**Sus scrofa CYB5R1 (cytochrome b5 reductase 1)**

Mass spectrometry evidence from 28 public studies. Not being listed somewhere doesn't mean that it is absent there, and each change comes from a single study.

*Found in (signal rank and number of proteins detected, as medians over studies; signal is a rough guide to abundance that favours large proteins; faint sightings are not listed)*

* left ventricle	rank 320 of 5000 (1 study)
* heart left ventricle	rank 270 of 2400 (2 studies, 120 to 410)
* right ventricle	rank 400 of 5000 (1 study)
* sperm	rank 280 of 1500 (2 studies, 260 to 310)
* heart	rank 290 of 1400 (1 study)
* sperm	rank 340 of 1700 (1 study)
* heart	rank 490 of 2400 (1 study)
* kidney	rank 630 of 3300 (1 study)
* right atrium	rank 850 of 5200 (1 study)
* vocal fold	rank 530 of 1600 (1 study)
* left atrium	rank 990 of 5200 (1 study)
* caudate nucleus	rank 990 of 5100 (1 study)
* lung	rank 940 of 4200 (2 studies, 420 to 1500)
* cerebral cortex	rank 1000 of 4600 (1 study)
* skeletal muscle	rank 920 of 3000 (1 study)
* longissimus dorsi muscle	rank 1300 of 5100 (1 study)
* liver	rank 1200 of 3700 (2 studies, 770 to 1600)
* endometrium	rank 1400 of 5100 (1 study)
* pancreatic ductal organoids	rank 1900 of 8300 (1 study)
* lung	rank 1500 of 4600 (1 study)
* pancreas	rank 1900 of 6500 (2 studies, 1500 to 2300)
* lung lower lobe	rank 1500 of 3200 (1 study)
* jejunum	rank 1700 of 3500 (1 study)
* pituitary gland	rank 2400 of 6400 (1 study)
* lung upper lobe	rank 1600 of 2900 (1 study)
* granulosa cells	rank 1800 of 3100 (1 study)
* anterior pituitary cells	rank 2600 of 6400 (1 study)

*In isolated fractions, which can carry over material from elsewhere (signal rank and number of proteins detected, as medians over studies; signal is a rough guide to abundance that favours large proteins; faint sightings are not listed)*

* gastric parietal cells, tubulovesicles	rank 310 of 2400 (1 study)
* gastric parietal cells, stimulation-associated vesicles	rank 640 of 2400 (1 study)

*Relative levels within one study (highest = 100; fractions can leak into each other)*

* left ventricle 100, right ventricle 79, right atrium 31, left atrium 21

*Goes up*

* longissimus dorsi muscle of large-body Lijiang pigs | 6 months vs 0 months old, large-body Lijiang pigs | 4.3-fold (n=3)
* longissimus dorsi muscle of small-body Lijiang pigs | 6 months vs 0 months old, small-body Lijiang pigs | 1.6-fold (n=3)

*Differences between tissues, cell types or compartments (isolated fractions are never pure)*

* heart tissue biopsies of pigs | left atrium vs left ventricle | 4.7-fold lower (n=3)
* heart tissue biopsies of pigs | right atrium vs right ventricle | 2.6-fold lower (n=3)